Isocitrate dehydrogenase [NAD] subunit alpha, mitochondrial (IDH3A) in Macaca fascicularis [Q28480]

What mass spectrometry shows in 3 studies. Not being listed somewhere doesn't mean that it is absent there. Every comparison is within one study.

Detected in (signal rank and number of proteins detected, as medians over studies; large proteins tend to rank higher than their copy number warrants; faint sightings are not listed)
* cerebral cortex [rank 230 of 5300 (1 study)]
* sperm [rank 130 of 1500 (1 study)]
* spinal cord [rank 260 of 5200 (1 study)]
* liver [rank 1500 of 4300 (1 study)]